Protein content of human A549 lung adenocarcinoma cells with and without ISG15, untreated or exposed to interferon-alpha [1-384 of 6154]

A549 is a human lung adenocarcinoma cell line with alveolar epithelial features. Here, parental cells, cells lacking ISG15 and knockout cells reconstituted with wild-type or C-terminal mutant ISG15 were left untreated or exposed to type I interferon-alpha for one to three days. ISG15 is a ubiquitin-like protein induced by interferon that stabilises USP18, an enzyme that removes ISG15 from proteins and also dampens interferon signalling. The study found that this stabilisation is not enough on its own: restraining interferon signalling also requires USP18 to bind the C-terminal diglycine motif of ISG15. This ranking pools all of these conditions to describe the proteins these cells contain overall.

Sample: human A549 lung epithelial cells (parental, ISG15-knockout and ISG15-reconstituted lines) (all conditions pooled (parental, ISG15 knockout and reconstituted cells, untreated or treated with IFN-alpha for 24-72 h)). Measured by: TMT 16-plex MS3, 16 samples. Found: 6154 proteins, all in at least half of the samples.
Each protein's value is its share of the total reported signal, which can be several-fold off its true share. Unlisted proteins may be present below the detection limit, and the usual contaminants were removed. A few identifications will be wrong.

{"gene": "AHNAK", "share (%)": 0.97}
{"gene": "PLEC", "share (%)": 0.94}
{"gene": "FLNB", "share (%)": 0.49}
{"gene": "FLNA", "share (%)": 0.47}
{"gene": "MYH9", "share (%)": 0.39}
{"gene": "AHNAK2", "share (%)": 0.38}
{"gene": "PRKDC", "share (%)": 0.32}
{"gene": "KRT8", "share (%)": 0.29}
{"gene": "DYNC1H1", "share (%)": 0.29}
{"gene": "RNF213", "share (%)": 0.28}
{"gene": "ACTN4", "share (%)": 0.27}
{"gene": "SPTAN1", "share (%)": 0.27}
{"gene": "SPTBN1", "share (%)": 0.27}
{"gene": "KRT18", "share (%)": 0.26}
{"gene": "HSP90AA1", "share (%)": 0.25}
{"gene": "ALDH1A1", "share (%)": 0.23}
{"gene": "PKM", "share (%)": 0.22}
{"gene": "HSPA8", "share (%)": 0.22}
{"gene": "LMNA", "share (%)": 0.22}
{"gene": "MYOF", "share (%)": 0.22}
{"gene": "HNRNPM", "share (%)": 0.21}
{"gene": "HSPA9", "share (%)": 0.21}
{"gene": "ANXA2", "share (%)": 0.2}
{"gene": "CLTC", "share (%)": 0.2}
{"gene": "LRPPRC", "share (%)": 0.19}
{"gene": "HSPA5", "share (%)": 0.19}
{"gene": "HSPD1", "share (%)": 0.19}
{"gene": "IQGAP1", "share (%)": 0.19}
{"gene": "HSP90B1", "share (%)": 0.19}
{"gene": "MAP4", "share (%)": 0.19}
{"gene": "EEF2", "share (%)": 0.19}
{"gene": "ACLY", "share (%)": 0.19}
{"gene": "GAPDH", "share (%)": 0.18}
{"gene": "VIM", "share (%)": 0.18}
{"gene": "ENO1", "share (%)": 0.18}
{"gene": "P4HB", "share (%)": 0.17}
{"gene": "STIP1", "share (%)": 0.17}
{"gene": "NCL", "share (%)": 0.17}
{"gene": "RANBP2", "share (%)": 0.17}
{"gene": "CCT5", "share (%)": 0.17}
{"gene": "HNRNPU", "share (%)": 0.17}
{"gene": "TLN1", "share (%)": 0.17}
{"gene": "TKT", "share (%)": 0.17}
{"gene": "HSPA4", "share (%)": 0.17}
{"gene": "RRBP1", "share (%)": 0.16}
{"gene": "MAP1B", "share (%)": 0.16}
{"gene": "TPR", "share (%)": 0.15}
{"gene": "KTN1", "share (%)": 0.15}
{"gene": "EPRS1", "share (%)": 0.15}
{"gene": "FASN", "share (%)": 0.15}
{"gene": "KRT7", "share (%)": 0.15}
{"gene": "VCL", "share (%)": 0.15}
{"gene": "MKI67", "share (%)": 0.14}
{"gene": "VCP", "share (%)": 0.14}
{"gene": "HADHA", "share (%)": 0.14}
{"gene": "GOLGB1", "share (%)": 0.13}
{"gene": "SFPQ", "share (%)": 0.13}
{"gene": "CCT8", "share (%)": 0.13}
{"gene": "HSP90AB1", "share (%)": 0.13}
{"gene": "PDIA4", "share (%)": 0.13}
{"gene": "MX1", "share (%)": 0.13}
{"gene": "NUMA1", "share (%)": 0.13}
{"gene": "ATP5F1A", "share (%)": 0.13}
{"gene": "TUBA1B", "share (%)": 0.13}
{"gene": "NPM1", "share (%)": 0.13}
{"gene": "IMMT", "share (%)": 0.12}
{"gene": "DSP", "share (%)": 0.12}
{"gene": "TUBB3", "share (%)": 0.12}
{"gene": "PDIA3", "share (%)": 0.12}
{"gene": "PGK1", "share (%)": 0.12}
{"gene": "TRIM28", "share (%)": 0.12}
{"gene": "ALDH3A1", "share (%)": 0.12}
{"gene": "PRPF8", "share (%)": 0.12}
{"gene": "PARP1", "share (%)": 0.12}
{"gene": "TCOF1", "share (%)": 0.12}
{"gene": "H2BC18", "share (%)": 0.12}
{"gene": "TOP1", "share (%)": 0.12}
{"gene": "SNRNP200", "share (%)": 0.12}
{"gene": "ATP2A2", "share (%)": 0.12}
{"gene": "PA2G4", "share (%)": 0.12}
{"gene": "GOT2", "share (%)": 0.12}
{"gene": "GPI", "share (%)": 0.12}
{"gene": "UGDH", "share (%)": 0.11}
{"gene": "HADHB", "share (%)": 0.11}
{"gene": "CANX", "share (%)": 0.11}
{"gene": "STAT1", "share (%)": 0.11}
{"gene": "RPL4", "share (%)": 0.11}
{"gene": "ITGB1", "share (%)": 0.11}
{"gene": "AARS1", "share (%)": 0.11}
{"gene": "SUPT16H", "share (%)": 0.11}
{"gene": "RPL3", "share (%)": 0.11}
{"gene": "TOP2B", "share (%)": 0.11}
{"gene": "GCN1", "share (%)": 0.11}
{"gene": "MYH10", "share (%)": 0.11}
{"gene": "H4C1", "share (%)": 0.11}
{"gene": "CAST", "share (%)": 0.11}
{"gene": "ILF3", "share (%)": 0.11}
{"gene": "ADAR", "share (%)": 0.11}
{"gene": "XRCC5", "share (%)": 0.1}
{"gene": "NONO", "share (%)": 0.1}
{"gene": "G6PD", "share (%)": 0.1}
{"gene": "HNRNPL", "share (%)": 0.1}
{"gene": "AKR1B10", "share (%)": 0.1}
{"gene": "MSN", "share (%)": 0.1}
{"gene": "EIF4G1", "share (%)": 0.1}
{"gene": "DHX9", "share (%)": 0.1}
{"gene": "MTHFD1", "share (%)": 0.1}
{"gene": "HNRNPA2B1", "share (%)": 0.098}
{"gene": "MDH2", "share (%)": 0.098}
{"gene": "SMC1A", "share (%)": 0.098}
{"gene": "EEF1A2", "share (%)": 0.097}
{"gene": "TALDO1", "share (%)": 0.096}
{"gene": "PGD", "share (%)": 0.096}
{"gene": "RPS3", "share (%)": 0.096}
{"gene": "LMNB1", "share (%)": 0.095}
{"gene": "CKAP5", "share (%)": 0.095}
{"gene": "PFN1", "share (%)": 0.095}
{"gene": "CCT3", "share (%)": 0.095}
{"gene": "MACF1", "share (%)": 0.095}
{"gene": "YWHAE", "share (%)": 0.093}
{"gene": "XRCC6", "share (%)": 0.093}
{"gene": "GLUD1", "share (%)": 0.093}
{"gene": "TUFM", "share (%)": 0.093}
{"gene": "EIF3A", "share (%)": 0.093}
{"gene": "RIGI", "share (%)": 0.092}
{"gene": "ANXA1", "share (%)": 0.092}
{"gene": "CALR", "share (%)": 0.092}
{"gene": "LDHA", "share (%)": 0.091}
{"gene": "SND1", "share (%)": 0.091}
{"gene": "UBA1", "share (%)": 0.09}
{"gene": "CTNNA1", "share (%)": 0.09}
{"gene": "PLS3", "share (%)": 0.09}
{"gene": "DDX21", "share (%)": 0.09}
{"gene": "RPL5", "share (%)": 0.088}
{"gene": "NME2", "share (%)": 0.088}
{"gene": "DDX46", "share (%)": 0.088}
{"gene": "ALDOA", "share (%)": 0.088}
{"gene": "ABCC1", "share (%)": 0.088}
{"gene": "CCT2", "share (%)": 0.087}
{"gene": "HDLBP", "share (%)": 0.087}
{"gene": "PRDX1", "share (%)": 0.087}
{"gene": "RPN1", "share (%)": 0.087}
{"gene": "LAP3", "share (%)": 0.086}
{"gene": "HSPH1", "share (%)": 0.085}
{"gene": "CCAR2", "share (%)": 0.085}
{"gene": "CCT6A", "share (%)": 0.085}
{"gene": "RAD50", "share (%)": 0.085}
{"gene": "SEPTIN9", "share (%)": 0.084}
{"gene": "FKBP4", "share (%)": 0.084}
{"gene": "CCT4", "share (%)": 0.084}
{"gene": "CCT7", "share (%)": 0.084}
{"gene": "HNRNPR", "share (%)": 0.084}
{"gene": "RPS2", "share (%)": 0.084}
{"gene": "PPIA", "share (%)": 0.084}
{"gene": "GOLGA4", "share (%)": 0.084}
{"gene": "RPS3A", "share (%)": 0.083}
{"gene": "SMC3", "share (%)": 0.083}
{"gene": "PDCD6IP", "share (%)": 0.082}
{"gene": "TFRC", "share (%)": 0.082}
{"gene": "IFIT3", "share (%)": 0.081}
{"gene": "DDX17", "share (%)": 0.081}
{"gene": "PSMD1", "share (%)": 0.08}
{"gene": "HNRNPUL2", "share (%)": 0.08}
{"gene": "RARS1", "share (%)": 0.08}
{"gene": "COPA", "share (%)": 0.08}
{"gene": "TOMM70", "share (%)": 0.08}
{"gene": "SYNE2", "share (%)": 0.08}
{"gene": "RPS27A", "share (%)": 0.079}
{"gene": "PHB2", "share (%)": 0.079}
{"gene": "SSB", "share (%)": 0.079}
{"gene": "TCP1", "share (%)": 0.079}
{"gene": "HSPA1B", "share (%)": 0.079}
{"gene": "SF3B1", "share (%)": 0.079}
{"gene": "PCNA", "share (%)": 0.078}
{"gene": "AKR1B1", "share (%)": 0.078}
{"gene": "H2AX", "share (%)": 0.078}
{"gene": "CAND1", "share (%)": 0.078}
{"gene": "NPEPPS", "share (%)": 0.078}
{"gene": "PABPC1", "share (%)": 0.078}
{"gene": "MATR3", "share (%)": 0.077}
{"gene": "PSMD2", "share (%)": 0.077}
{"gene": "UBA2", "share (%)": 0.077}
{"gene": "ASPH", "share (%)": 0.077}
{"gene": "PSAP", "share (%)": 0.077}
{"gene": "ALDH2", "share (%)": 0.077}
{"gene": "HK1", "share (%)": 0.077}
{"gene": "PFKP", "share (%)": 0.076}
{"gene": "RPL7A", "share (%)": 0.076}
{"gene": "DDX3X", "share (%)": 0.076}
{"gene": "EEF1A1", "share (%)": 0.076}
{"gene": "PPIB", "share (%)": 0.075}
{"gene": "ACTN1", "share (%)": 0.075}
{"gene": "ATP5F1B", "share (%)": 0.075}
{"gene": "TAGLN2", "share (%)": 0.075}
{"gene": "HNRNPUL1", "share (%)": 0.075}
{"gene": "LDHB", "share (%)": 0.074}
{"gene": "AHCY", "share (%)": 0.074}
{"gene": "DDX5", "share (%)": 0.074}
{"gene": "AKR1C3", "share (%)": 0.074}
{"gene": "TPI1", "share (%)": 0.074}
{"gene": "HNRNPK", "share (%)": 0.073}
{"gene": "MCM5", "share (%)": 0.073}
{"gene": "MYBBP1A", "share (%)": 0.073}
{"gene": "RUVBL2", "share (%)": 0.073}
{"gene": "ACADVL", "share (%)": 0.073}
{"gene": "EEF1G", "share (%)": 0.073}
{"gene": "FUBP1", "share (%)": 0.073}
{"gene": "XRN2", "share (%)": 0.073}
{"gene": "PDCD11", "share (%)": 0.073}
{"gene": "LARS1", "share (%)": 0.072}
{"gene": "NASP", "share (%)": 0.072}
{"gene": "DPYSL2", "share (%)": 0.072}
{"gene": "NNT", "share (%)": 0.072}
{"gene": "ETFB", "share (%)": 0.072}
{"gene": "SLC25A3", "share (%)": 0.072}
{"gene": "DDB1", "share (%)": 0.072}
{"gene": "GTF2I", "share (%)": 0.072}
{"gene": "YARS1", "share (%)": 0.072}
{"gene": "TGM2", "share (%)": 0.072}
{"gene": "HUWE1", "share (%)": 0.071}
{"gene": "ACSL3", "share (%)": 0.071}
{"gene": "SF3A1", "share (%)": 0.071}
{"gene": "EEA1", "share (%)": 0.071}
{"gene": "IARS1", "share (%)": 0.071}
{"gene": "RDX", "share (%)": 0.071}
{"gene": "CORO1C", "share (%)": 0.071}
{"gene": "EFTUD2", "share (%)": 0.071}
{"gene": "ACTB", "share (%)": 0.071}
{"gene": "SF3B3", "share (%)": 0.07}
{"gene": "CD44", "share (%)": 0.07}
{"gene": "ACIN1", "share (%)": 0.07}
{"gene": "SF3B2", "share (%)": 0.07}
{"gene": "DDX24", "share (%)": 0.07}
{"gene": "PNPT1", "share (%)": 0.07}
{"gene": "CS", "share (%)": 0.07}
{"gene": "MYO1B", "share (%)": 0.07}
{"gene": "RPS9", "share (%)": 0.069}
{"gene": "HYOU1", "share (%)": 0.069}
{"gene": "MCM6", "share (%)": 0.069}
{"gene": "EPB41L2", "share (%)": 0.069}
{"gene": "TOP2A", "share (%)": 0.069}
{"gene": "PYGB", "share (%)": 0.069}
{"gene": "EPB41L1", "share (%)": 0.069}
{"gene": "KIF5B", "share (%)": 0.069}
{"gene": "BCAP31", "share (%)": 0.069}
{"gene": "KHSRP", "share (%)": 0.068}
{"gene": "CNP", "share (%)": 0.068}
{"gene": "NQO1", "share (%)": 0.068}
{"gene": "VDAC1", "share (%)": 0.068}
{"gene": "TUBB4B", "share (%)": 0.068}
{"gene": "POR", "share (%)": 0.068}
{"gene": "RPL24", "share (%)": 0.068}
{"gene": "PABPC4", "share (%)": 0.068}
{"gene": "DDX39B", "share (%)": 0.067}
{"gene": "ECHS1", "share (%)": 0.067}
{"gene": "MVP", "share (%)": 0.067}
{"gene": "TXNRD1", "share (%)": 0.067}
{"gene": "ATP2B1", "share (%)": 0.067}
{"gene": "CTNND1", "share (%)": 0.067}
{"gene": "PRKCSH", "share (%)": 0.067}
{"gene": "IFIT1", "share (%)": 0.067}
{"gene": "ANXA5", "share (%)": 0.067}
{"gene": "CSE1L", "share (%)": 0.066}
{"gene": "NSF", "share (%)": 0.066}
{"gene": "EIF3C", "share (%)": 0.066}
{"gene": "PCBP2", "share (%)": 0.066}
{"gene": "ATP1A1", "share (%)": 0.066}
{"gene": "BAZ1B", "share (%)": 0.065}
{"gene": "RACK1", "share (%)": 0.065}
{"gene": "UGGT1", "share (%)": 0.065}
{"gene": "GANAB", "share (%)": 0.064}
{"gene": "ROCK2", "share (%)": 0.064}
{"gene": "EEF1D", "share (%)": 0.064}
{"gene": "MCM3", "share (%)": 0.064}
{"gene": "TARS1", "share (%)": 0.063}
{"gene": "AP2B1", "share (%)": 0.063}
{"gene": "NOP2", "share (%)": 0.063}
{"gene": "THRAP3", "share (%)": 0.063}
{"gene": "MCM2", "share (%)": 0.063}
{"gene": "GDI2", "share (%)": 0.063}
{"gene": "COPB2", "share (%)": 0.063}
{"gene": "GSPT1", "share (%)": 0.063}
{"gene": "SLC3A2", "share (%)": 0.062}
{"gene": "DTX3L", "share (%)": 0.062}
{"gene": "TRAP1", "share (%)": 0.062}
{"gene": "AIFM1", "share (%)": 0.062}
{"gene": "RSL1D1", "share (%)": 0.062}
{"gene": "EIF2S2", "share (%)": 0.062}
{"gene": "CTSD", "share (%)": 0.061}
{"gene": "VDAC2", "share (%)": 0.061}
{"gene": "AP2A1", "share (%)": 0.061}
{"gene": "XPO1", "share (%)": 0.061}
{"gene": "ATIC", "share (%)": 0.061}
{"gene": "MTREX", "share (%)": 0.061}
{"gene": "RPL6", "share (%)": 0.061}
{"gene": "CFL1", "share (%)": 0.061}
{"gene": "CUL4B", "share (%)": 0.06}
{"gene": "RTCB", "share (%)": 0.06}
{"gene": "ETFA", "share (%)": 0.06}
{"gene": "TJP1", "share (%)": 0.06}
{"gene": "IARS2", "share (%)": 0.06}
{"gene": "GSTP1", "share (%)": 0.06}
{"gene": "HNRNPA3", "share (%)": 0.059}
{"gene": "CKAP4", "share (%)": 0.059}
{"gene": "JUP", "share (%)": 0.059}
{"gene": "ATP5F1C", "share (%)": 0.059}
{"gene": "PSMC3", "share (%)": 0.059}
{"gene": "SRP54", "share (%)": 0.059}
{"gene": "CTTN", "share (%)": 0.059}
{"gene": "DDX18", "share (%)": 0.058}
{"gene": "NOLC1", "share (%)": 0.058}
{"gene": "SQOR", "share (%)": 0.058}
{"gene": "DDX1", "share (%)": 0.058}
{"gene": "YWHAZ", "share (%)": 0.058}
{"gene": "SMARCA1", "share (%)": 0.058}
{"gene": "USP7", "share (%)": 0.058}
{"gene": "CPS1", "share (%)": 0.058}
{"gene": "PRPF6", "share (%)": 0.058}
{"gene": "EZR", "share (%)": 0.058}
{"gene": "CHD4", "share (%)": 0.058}
{"gene": "HNRNPDL", "share (%)": 0.058}
{"gene": "PSMC5", "share (%)": 0.057}
{"gene": "KPNB1", "share (%)": 0.057}
{"gene": "SRRT", "share (%)": 0.057}
{"gene": "KRT19", "share (%)": 0.057}
{"gene": "MYO1C", "share (%)": 0.057}
{"gene": "PSME1", "share (%)": 0.057}
{"gene": "BASP1", "share (%)": 0.057}
{"gene": "RPLP0", "share (%)": 0.056}
{"gene": "NSUN2", "share (%)": 0.056}
{"gene": "MPRIP", "share (%)": 0.056}
{"gene": "CALD1", "share (%)": 0.056}
{"gene": "MYO18A", "share (%)": 0.056}
{"gene": "RBMX", "share (%)": 0.056}
{"gene": "ECH1", "share (%)": 0.056}
{"gene": "SYNCRIP", "share (%)": 0.056}
{"gene": "HSPE1", "share (%)": 0.056}
{"gene": "UCHL1", "share (%)": 0.056}
{"gene": "RRP12", "share (%)": 0.056}
{"gene": "RPL23A", "share (%)": 0.056}
{"gene": "CAD", "share (%)": 0.055}
{"gene": "NUP153", "share (%)": 0.055}
{"gene": "IDH1", "share (%)": 0.055}
{"gene": "LASP1", "share (%)": 0.055}
{"gene": "EIF3L", "share (%)": 0.055}
{"gene": "IFIT2", "share (%)": 0.055}
{"gene": "RPL35A", "share (%)": 0.055}
{"gene": "LONP1", "share (%)": 0.055}
{"gene": "SLC27A2", "share (%)": 0.055}
{"gene": "HSDL2", "share (%)": 0.055}
{"gene": "SMC4", "share (%)": 0.055}
{"gene": "ARCN1", "share (%)": 0.055}
{"gene": "AK2", "share (%)": 0.055}
{"gene": "HMGB1", "share (%)": 0.055}
{"gene": "CAP1", "share (%)": 0.055}
{"gene": "LMNB2", "share (%)": 0.055}
{"gene": "LGALS1", "share (%)": 0.055}
{"gene": "DPYSL3", "share (%)": 0.054}
{"gene": "RAI14", "share (%)": 0.054}
{"gene": "SMARCA5", "share (%)": 0.054}
{"gene": "EIF5B", "share (%)": 0.054}
{"gene": "CSDE1", "share (%)": 0.054}
{"gene": "VDAC3", "share (%)": 0.054}
{"gene": "SERBP1", "share (%)": 0.054}
{"gene": "SAE1", "share (%)": 0.054}
{"gene": "HKDC1", "share (%)": 0.054}
{"gene": "ZNF638", "share (%)": 0.054}
{"gene": "MSH6", "share (%)": 0.054}
{"gene": "ACACA", "share (%)": 0.054}
{"gene": "EIF3B", "share (%)": 0.054}
{"gene": "PNN", "share (%)": 0.054}
{"gene": "ANXA4", "share (%)": 0.053}
{"gene": "HSD17B4", "share (%)": 0.053}
{"gene": "SUCLG2", "share (%)": 0.053}
{"gene": "RBM28", "share (%)": 0.053}
{"gene": "PHB1", "share (%)": 0.053}
{"gene": "ZC3HAV1", "share (%)": 0.053}
{"gene": "H1-3", "share (%)": 0.053}
{"gene": "DHX15", "share (%)": 0.053}
{"gene": "LAMB1", "share (%)": 0.052}
{"gene": "OAS3", "share (%)": 0.052}
{"gene": "PSMD12", "share (%)": 0.052}
{"gene": "SLC25A4", "share (%)": 0.052}
{"gene": "PGAM1", "share (%)": 0.052}

Large cytoskeletal and scaffold proteins lead the list, including AHNAK, plectin, filamins, non-muscle myosin-9 and the spectrins, alongside the epithelial keratins 8 and 18. The ranking sums reporter signal over all peptides of a protein, so very long proteins tend to rank higher than their copy number alone would suggest. Aldehyde dehydrogenase 1A1, which A549 cells are known to express strongly, also sits near the top.